Plasma amino acids in non-diabetic adult humans

Arterialized venous blood was drawn from a heated hand vein of non-diabetic adults who had received an overnight saline infusion, and the plasma was analysed. Amines were derivatized and quantified against isotope-labelled standards by targeted LC-MS/MS, giving molar concentrations of amino acids and related amines. These volunteers were the reference group for a study of insulin deprivation in type 1 diabetes.

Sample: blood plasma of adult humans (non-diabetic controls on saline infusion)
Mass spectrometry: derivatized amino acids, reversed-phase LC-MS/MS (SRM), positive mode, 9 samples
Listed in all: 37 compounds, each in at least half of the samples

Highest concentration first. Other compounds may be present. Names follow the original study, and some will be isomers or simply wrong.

1. Glutamine
2. Alanine
3. Valine
4. Glycine
5. Lysine
6. Proline
7. Leucine
8. Threonine
9. Serine
10. Glutamic acid
11. Arginine
12. Histidine
13. Isoleucine
14. Ornithine
15. Tyrosine
16. Asparagine
17. Phenylalanine
18. Taurine
19. Tryptophan
20. Citrulline
21. 2-Aminobutyric acid
22. Cystine
23. 1-Methylhistidine
24. Methionine
25. Hydroxyproline
26. Ethanolamine
27. Aspartic acid
28. 3-Methylhistidine
29. beta-Alanine
30. 3-Aminoisobutyric acid
31. Sarcosine
32. 2-Aminoadipic acid
33. Hydroxylysine
34. allo-Isoleucine
35. Phosphoethanolamine; found in 7 of 9
36. Cystathionine
37. GABA

Glutamine is the most abundant amine, followed by alanine, valine and glycine, which matches the usual composition of fasting human plasma. Products of muscle protein breakdown such as 3-methylhistidine are present only at low levels.